== Ubiquitin carboxyl-terminal hydrolase 43 (USP43) in Homo sapiens ==

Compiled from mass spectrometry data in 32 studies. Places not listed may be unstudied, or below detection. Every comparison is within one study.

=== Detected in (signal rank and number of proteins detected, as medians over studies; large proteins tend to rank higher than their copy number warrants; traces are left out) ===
placental villi (Homo sapiens with Zika virus)  #2000 of 3200 (1 study)
placental villi  #2100 of 3200 (1 study)
PANC-1 cells  #3800 of 8600 (1 study)
NCI-H292 cells  #3700 of 6000 (1 study)
low-grade serous ovarian carcinoma cell lines  #3600 of 5500 (1 study)
U2OS cells  #4500 of 8700 (1 study)
LNCaP cells  #4400 of 7400 (2 studies, 3800 to 5000)
H441 cells  #4500 of 7600 (1 study)
prostate cancer organoids  #4400 of 7100 (1 study)
LNCaP AI cells  #4400 of 6700 (1 study)
BT-20 cells  #4800 of 8100 (1 study)
SK-MEL-28 cells  #5700 of 11000 (1 study)
MCF7 and T47D cells  #4700 of 7400 (1 study)
head and neck squamous cell carcinoma tumor  #5300 of 9200 (1 study)
LS180 cells  #6200 of 11000 (1 study)
HT-29 cells  #5900 of 9400 (2 studies, 5100 to 6700)
MDA-MB-468 cells  #6400 of 11000 (1 study)
prefrontal cortex  #5800 of 8500 (1 study)
iPSC-derived cardiomyocytes  #6600 of 11000 (1 study)
Huh7 cells  #6700 of 11000 (1 study)
prostate cancer cells  #6400 of 9600 (1 study)
HCT116 cells  #7500 of 11000 (1 study)

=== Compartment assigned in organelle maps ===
nucleus  CFBE41o- cells

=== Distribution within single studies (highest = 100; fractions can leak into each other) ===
BT-20 cells 100, SUM149PT cells 86, HCC1143 cells 66, T47D cells 50, down to CAL-51 cells 29
KOPN-8 cells 100, SEM cells 98, Kasumi-9 cells 81, COG-LL-402h cells 78, down to COG-LL-332h cells 21

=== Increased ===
embryoid body differentiation vs undifferentiated stem cells [embryoid bodies differentiated from human HS980 embryonic stem cells vs human HS980 embryonic stem cells]: 1.7× (n=3)
day 17 of differentiation vs day 0 [human induced pluripotent stem cells differentiated into keratinocytes in culture]: 2.5× (n=5)
day 4 of differentiation vs day 0 iPSCs [human Ff-I01 iPSCs differentiated into hepatocyte-like cells in 2D culture]: 2.6× (n=2)
day 7 of differentiation vs day 0 iPSCs [human Ff-I01 iPSCs differentiated into hepatocyte-like cells in 2D culture]: 2.9× (n=3)
day 9 of differentiation vs day 0 iPSCs [human Ff-I01 iPSCs differentiated into hepatocyte-like cells in 2D culture]: 2.4× (n=3)
day 11 of differentiation vs day 0 iPSCs [human Ff-I01 iPSCs differentiated into hepatocyte-like cells in 2D culture]: 1.8× (n=3); this study has 2 more such comparisons
EZH2 inhibitor vs DMSO [human OCI-Ly18 diffuse large B cell lymphoma cells]: 1.6× (n=4)
compound T (48 h) vs DMSO [human PC3 cells]: 1.8× (n=3)
late-stage vs early-stage model [bioprinted 3D vascularized placenta barrier tissue models made from primary human trophoblasts and stroma cells]: 8.8× (n=3)
2% DMSO vs N2B27 medium without DMSO [human naive pluripotent stem cells differentiated in 2D culture toward trophectoderm]: 1.6×

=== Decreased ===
gefitinib-resistant HCC827/GR vs parental HCC827 [human HCC827 lung adenocarcinoma cells]: 1.5× (n=3)
CB039 (24 h) vs DMSO [human HCT-116 colon cancer cells]: 1.9× (n=4)
passage 0 vs day 17 of differentiation [human induced pluripotent stem cells differentiated into keratinocytes in culture]: 1.8× (n=5)
squamous cell carcinoma vs adenocarcinoma [early-stage non-small cell lung cancer tumours]: 1.4× (n=32)

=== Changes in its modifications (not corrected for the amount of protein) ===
S1041 phosphorylation (Q70EL4): 10% serum (10 min) vs untreated [human DLD-1 cells]: 2.3× lower (n=4)
S1065 phosphorylation (Q70EL4): 10% serum (10 min) vs untreated [human DLD-1 cells]: 1.7× lower (n=4)
S1065 phosphorylation (Q70EL4): 10% serum (10 min) vs untreated [human HaCaT cells]: 2.2× lower (n=4)
S844 phosphorylation (Q70EL4): 10% serum (10 min) vs untreated [human DLD-1 cells]: 85× higher (n=4)
S846 phosphorylation (Q70EL4): 10% serum (10 min) vs untreated [human HaCaT cells]: 2.1× higher (n=4)
S969 phosphorylation (Q70EL4): 10% serum (10 min) vs untreated [human DLD-1 cells]: 3× lower (n=4)
S969 phosphorylation (Q70EL4): 10% serum (10 min) vs untreated [human HaCaT cells]: 88× lower (n=4)
T1109 phosphorylation (Q70EL4): 10% serum (10 min) vs untreated [human DLD-1 cells]: 2.2× lower (n=4)
T1109 and/or S1111 phosphorylation (Q70EL4): cisplatin for 24 h vs untreated, V5 control cells [human OVCAR5 ovarian cancer cells]: 1.7× higher (n=4)
T1109 and/or S1111 phosphorylation (Q70EL4): cisplatin for 24 h vs untreated, V5-CT45 cells [human OVCAR5 ovarian cancer cells]: 2.6× higher (n=4)